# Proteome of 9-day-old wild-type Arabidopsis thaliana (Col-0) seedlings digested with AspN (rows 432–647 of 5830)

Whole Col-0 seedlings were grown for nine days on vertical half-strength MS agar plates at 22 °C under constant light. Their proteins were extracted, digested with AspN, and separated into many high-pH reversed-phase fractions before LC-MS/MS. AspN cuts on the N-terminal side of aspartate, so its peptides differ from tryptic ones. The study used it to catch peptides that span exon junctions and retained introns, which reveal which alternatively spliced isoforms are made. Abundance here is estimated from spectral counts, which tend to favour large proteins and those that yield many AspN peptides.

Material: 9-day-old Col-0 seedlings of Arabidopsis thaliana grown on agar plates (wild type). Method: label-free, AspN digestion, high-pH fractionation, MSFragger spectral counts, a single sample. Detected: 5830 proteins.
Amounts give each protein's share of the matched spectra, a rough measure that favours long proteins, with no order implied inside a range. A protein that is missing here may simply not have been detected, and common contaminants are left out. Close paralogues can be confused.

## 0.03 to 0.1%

| gene | description |
| --- | --- |
| ABCB26 | ABC transporter B family member 26, chloroplastic |
| ABCB4 | ABC transporter B family member 4 |
| ABCF1 | ABC transporter F family member 1 |
| ACBP4 | Acyl-CoA-binding domain-containing protein 4 |
| ACO1 | Aconitate hydratase 1 |
| ACO4 | 1-aminocyclopropane-1-carboxylate oxidase 4 |
| ADG2 | Glucose-1-phosphate adenylyltransferase large subunit 1, chloroplastic |
| AGAL3 | Alpha-galactosidase 3 |
| AIM1 | Peroxisomal fatty acid beta-oxidation multifunctional protein AIM1 |
| AKHSDH1 | Bifunctional aspartokinase/homoserine dehydrogenase 1, chloroplastic |
| ALBA1 | INVOLVED IN rRNA PROCESSING 5 |
| ALDH5F1 | Succinate-semialdehyde dehydrogenase, mitochondrial |
| APA1 | Aspartic proteinase A1 |
| APP1 | Aminopeptidase P1 |
| APR2 | 5'-adenylylsulfate reductase 2, chloroplastic |
| APXS | L-ascorbate peroxidase S, chloroplastic/mitochondrial |
| ARD2 | Acireductone dioxygenase 2 |
| ASA2 | Anthranilate synthase alpha subunit 2, chloroplastic |
| ASD1 | Alpha-L-arabinofuranosidase 1 |
| At1g03350 | BSD domain-containing protein |
| At1g11930 | Pyridoxal phosphate homeostasis protein |
| At1g13930 | Nodulin-related protein 2 |
| At1g27752 | Ubiquitin system component Cue protein |
| At1g28350 | Tyrosine--tRNA ligase 2, cytoplasmic |
| At1g66680 | AR401 |
| At1g67280 | Probable lactoylglutathione lyase, chloroplastic |
| At1g70730 | Probable phosphoglucomutase, cytoplasmic 2 |
| At2g01600 | Putative clathrin assembly protein At2g01600 |
| At2g20760 | Clathrin light chain 1 |
| At2g21530 | At2g21530 |
| At2g22400 | Uncharacterized protein At2g22400 |
| At2g22795 | Uncharacterized protein |
| At2g25830 | Probable transcriptional regulatory protein At2g25830 |
| At2g28450 | Zinc finger CCCH domain-containing protein 24 |
| At2g30695 | peptidylprolyl isomerase |
| At2g44710 | RNA-binding (RRM/RBD/RNP motifs) family protein |
| At3g02730 | Thioredoxin F1, chloroplastic |
| At3g07660 | Flocculation protein (DUF1296) |
| At3g11710 | Lysine--tRNA ligase, cytoplasmic |
| At3g15020 | Malate dehydrogenase 2, mitochondrial |
| At3g18240 | Small ribosomal subunit protein mS35 mitochondrial conserved domain-containing protein |
| At3g18860 | Transducin family protein / WD-40 repeat family protein |
| At3g19010 | Fe2OG dioxygenase domain-containing protein |
| At3g45190 | SIT4 phosphatase-associated family protein |
| At3g47520 | Malate dehydrogenase, chloroplastic |
| At3g50370 | Uncharacterized protein |
| At3g58140 | Phenylalanine--tRNA ligase, chloroplastic/mitochondrial |
| At4g31490 | Coatomer subunit beta-2 |
| At5g02240 | Uncharacterized protein At5g02240 |
| At5g08530 | NADH dehydrogenase [ubiquinone] flavoprotein 1, mitochondrial |
| At5g25754 | Eukaryotic translation initiation factor 3 subunit L |
| At5g28840 | GDP-mannose 3,5-epimerase |
| At5g53850 | Probable bifunctional methylthioribulose-1-phosphate dehydratase/enolase-phosphatase E1 |
| ATG3 | Autophagy-related protein 3 |
| ATPD | ATP synthase subunit delta, chloroplastic |
| ATS1 | Glycerol-3-phosphate acyltransferase, chloroplastic |
| AtUSP | Universal stress protein |
| B4 | B4 Raf-like protein kinase |
| BADC1 | biotin/lipoyl attachment domain containing 1, BCCP-Like Protein 3 |
| BCA5 | Beta carbonic anhydrase 5, chloroplastic |
| BRO1 | Vacuolar-sorting protein BRO1 |
| CAC2 | Biotin carboxylase, chloroplastic |
| CARA | Carbamoyl phosphate synthase small chain, chloroplastic |
| CARB | Carbamoyl phosphate synthase arginine-specific large chain, chloroplastic |
| CBBY | CBBY-like protein |
| CBSX3 | CBS domain-containing protein CBSX3, mitochondrial |
| CCT5 | T-complex protein 1 subunit epsilon |
| CCT6B | T-complex protein 1 subunit zeta 2 |
| CDSP32 | Thioredoxin-like protein CDSP32, chloroplastic |
| CGE1 | embryo defective 1241, Chloroplast GrpE 1 |
| CHLD | Magnesium-chelatase subunit ChlD, chloroplastic |
| CID7 | Polyadenylate-binding protein-interacting protein 7 |
| CLB | Calcium-dependent lipid-binding protein |
| CLPC2 | Chaperone protein ClpC2, chloroplastic |
| CLPP3 | ATP-dependent Clp protease proteolytic subunit 3, chloroplastic |
| COX5B-2 | Cytochrome c oxidase subunit 5b-2, mitochondrial |
| CP12-2 | Calvin cycle protein CP12-2, chloroplastic |
| CPN60B3 | Chaperonin 60 subunit beta 3, chloroplastic |
| CSD1 | Superoxide dismutase [Cu-Zn] 1 |
| CYC1-1 | Cytochrome c1 1, heme protein, mitochondrial |
| CYFBP | Fructose-1,6-bisphosphatase, cytosolic |
| CYP18-3 | Peptidyl-prolyl cis-trans isomerase CYP18-3 |
| CYP74A | Allene oxide synthase, chloroplastic |
| CYTB5-D | Cytochrome B5 isoform D |
| DAPF | Diaminopimelate epimerase, chloroplastic |
| DEGP1 | Protease Do-like 1, chloroplastic |
| DEK3 | DEK domain-containing chromatin-associated protein 3 |
| DHAD | Dihydroxy-acid dehydratase, chloroplastic |
| DHAR1 | Glutathione S-transferase DHAR1, mitochondrial |
| DJ1A | Protein DJ-1 homolog A |
| DOT2 | SART-1 family protein DOT2 |
| DRP1A | Phragmoplastin DRP1A |
| DXS | 1-deoxy-D-xylulose-5-phosphate synthase, chloroplastic |
| ECA4 | Calcium-transporting ATPase 4, endoplasmic reticulum-type |
| ECT2 | YTH domain-containing protein ECT2 |
| EIF2B | Eukaryotic translation initiation factor 2 subunit beta |
| EMB3003 | Dihydrolipoyllysine-residue acetyltransferase component 5 of pyruvate dehydrogenase complex, chloroplastic |
| FLA9 | Fasciclin-like arabinogalactan protein 9 |
| FLS1 | Flavonol synthase/flavanone 3-hydroxylase |
| GAMMACA2 | Gamma carbonic anhydrase 2, mitochondrial |
| GAMMACA3 | Gamma carbonic anhydrase 3, mitochondrial |
| GAUT9 | Probable galacturonosyltransferase 9 |
| GBPL3 | GUANYLATE-BINDING PROTEIN-LIKE 3 |
| GDH2 | Glutamate dehydrogenase 2 |
| GLN1-4 | Glutamine synthetase cytosolic isozyme 1-4 |
| GRF6 | 14-3-3-like protein G-BOX factor 14 lambda |
| GSTU19 | Glutathione S-transferase U19 |
| GTE4 | Transcription factor GTE4 |
| GWD3 | Phosphoglucan, water dikinase, chloroplastic |
| HISN2 | Histidine biosynthesis bifunctional protein hisIE, chloroplastic |
| HMGB2 | High mobility group B protein 2 |
| HSP70-10 | Heat shock 70 kDa protein 10, mitochondrial |
| HSP70-7 | Heat shock 70 kDa protein 7, chloroplastic |
| HXK1 | Hexokinase-1 |
| IBI1 | Aspartate--tRNA ligase 2, cytoplasmic |
| IMPA1 | Importin subunit alpha-1 |
| KIN14A | Kinesin-like protein KIN-14A |
| LA1 | La protein 1 |
| LACS4 | Long chain acyl-CoA synthetase 4 |
| LEC | Lectin-like protein LEC |
| LHCB4.2 | Chlorophyll a-b binding protein CP29.2, chloroplastic |
| LHCB5 | Chlorophyll a-b binding protein CP26, chloroplastic |
| LPD1 | Dihydrolipoyl dehydrogenase 1, chloroplastic |
| LTA3 | Dihydrolipoyllysine-residue acetyltransferase component 1 of pyruvate dehydrogenase complex, mitochondrial |
| MAP65-1 | 65-kDa microtubule-associated protein 1 |
| MAP70.1 | Microtubule-associated protein 70-1 |
| MLP329 | MLP-like protein 329 |
| MPPalpha1 | Probable mitochondrial-processing peptidase subunit alpha-1, mitochondrial |
| MSBP2 | Membrane steroid-binding protein 2 |
| MSI2 | WD-40 repeat-containing protein MSI2 |
| MSI4 | WD-40 repeat-containing protein MSI4 |
| MSR4 | Peptide methionine sulfoxide reductase A4, chloroplastic |
| NAA15 | N-terminal acetyltransferase A complex auxiliary subunit NAA15 |
| NADP-ME2 | NADP-dependent malic enzyme 2 |
| NBP35 | Cytosolic Fe-S cluster assembly factor NBP35 |
| NMT3 | Phosphoethanolamine N-methyltransferase 3 |
| NOP5-1 | Probable nucleolar protein 5-1 |
| OEP61 | Outer envelope protein 61 |
| OOP | Organellar oligopeptidase A, chloroplastic/mitochondrial |
| OPR1 | 12-oxophytodienoate reductase 1 |
| ORP3B | Oxysterol-binding protein-related protein 3B |
| OVA3 | Glutamate--tRNA ligase, chloroplastic/mitochondrial |
| PAA2 | Proteasome subunit alpha type-6-B |
| PAD1 | Proteasome subunit alpha type-7-A |
| PDH-E1 ALPHA | Pyruvate dehydrogenase E1 component subunit alpha-3, chloroplastic |
| PDIL1-2 | Protein disulfide isomerase-like 1-2 |
| PDIL1-3 | Protein disulfide isomerase-like 1-3 |
| PDP2 | PWWP domain-containing protein 2 |
| PER21 | Peroxidase 21 |
| PER34 | Peroxidase 34 |
| PER57 | Peroxidase 57 |
| PER71 | Peroxidase 71 |
| PFD4 | Prefoldin subunit 4 |
| PHS2 | Alpha-glucan phosphorylase 2, cytosolic |
| PNP1 | Polyribonucleotide nucleotidyltransferase 1, chloroplastic |
| PNSL4 | Photosynthetic NDH subunit of lumenal location 4, chloroplastic |
| PRP19A | Pre-mRNA-processing factor 19 homolog 1 |
| PRP19B | Pre-mRNA-processing factor 19 homolog 2 |
| PRP40A | Pre-mRNA-processing protein 40A |
| psaB | Photosystem I P700 chlorophyll a apoprotein A2 |
| PSAH2 | Photosystem I reaction center subunit VI-2, chloroplastic |
| PTAC3 | plastid transcriptionally active 3, PIGMENT DEFECTIVE 324 |
| PU1 | Pullulanase 1, chloroplastic |
| PYRB | Aspartate carbamoyltransferase, chloroplastic |
| RACK1B | Small ribosomal subunit protein RACK1y |
| RAD23D | Ubiquitin receptor RAD23d |
| RANGAP1 | RAN GTPase-activating protein 1 |
| RBGD2 | RNA-binding glycine-rich protein D2 |
| RH11 | DEAD-box ATP-dependent RNA helicase 11 |
| RH37 | DEAD-box ATP-dependent RNA helicase 37 |
| RNP1 | Heterogeneous nuclear ribonucleoprotein 1 |
| RPE | Ribulose-5-phosphate-3-epimerase, chloroplastic |
| RPL14B | Large ribosomal subunit protein eL14y |
| RPL15A | Large ribosomal subunit protein eL15z |
| RPN2A | 26S proteasome non-ATPase regulatory subunit 1 homolog A |
| RPP1B | Large ribosomal subunit protein P1z |
| RPS14B | Small ribosomal subunit protein uS11y |
| RPS16-1 | Small ribosomal subunit protein bS16cy |
| rps2 | Small ribosomal subunit protein uS2c |
| RPS23A | Small ribosomal subunit protein uS12z |
| RPS2C | Small ribosomal subunit protein uS5x |
| RPS3AA | Small ribosomal subunit protein eS1z |
| rps5 | Small ribosomal subunit protein uS5c |
| RPS6 | Small ribosomal subunit protein bS6c |
| RPT3 | 26S proteasome regulatory subunit 6B homolog |
| RPT5A | 26S proteasome regulatory subunit 6A homolog A |
| RSA1 | Protein SHORT ROOT IN SALT MEDIUM 1 |
| RTNLB1 | Reticulon-like protein B1 |
| SDH | Sorbitol dehydrogenase |
| SDH5 | Succinate dehydrogenase subunit 5, mitochondrial |
| SEC15B | Exocyst complex component SEC15B |
| SEC31B | Protein transport protein SEC31 homolog B |
| SNX2A | Sorting nexin 2A |
| SPP | Stromal processing peptidase, chloroplastic |
| SPPA | Serine protease SPPA, chloroplastic |
| SRRP1 | S1 RNA-binding ribosomal protein 1 |
| STR1 | Thiosulfate/3-mercaptopyruvate sulfurtransferase 1, mitochondrial |
| SUMO2 | Small ubiquitin-related modifier 2 |
| SUR1 | S-alkyl-thiohydroximate lyase SUR1 |
| SWI3D | SWI/SNF complex subunit SWI3D |
| SYN4 | Sister chromatid cohesion 1 protein 4 |
| TCTP1 | Translationally-controlled tumor protein 1 |
| THRRS | Threonine--tRNA ligase, mitochondrial 1 |
| TIC22 | Protein TIC 22, chloroplastic |
| TIG | Trigger factor-like protein TIG, Chloroplastic |
| TL17 | Thylakoid lumenal 17.4 kDa protein, chloroplastic |
| TOC75-3 | Protein TOC75-3, chloroplastic |
| TOM7-1 | Mitochondrial import receptor subunit TOM7-1 |
| TON1A | Protein TONNEAU 1a |
| TS1 | Threonine synthase 1, chloroplastic |
| TSA1 | Tryptophan synthase alpha chain, chloroplastic |
| UAP56a | homolog of human UAP56 a |
| UGT78D1 | Flavonol-3-O-rhamnosyltransferase |
| VLN2 | Villin-2 |
| VTE3 | 2-methyl-6-phytyl-1,4-hydroquinone methyltransferase, chloroplastic |
| YchF1 | Obg-like ATPase 1 |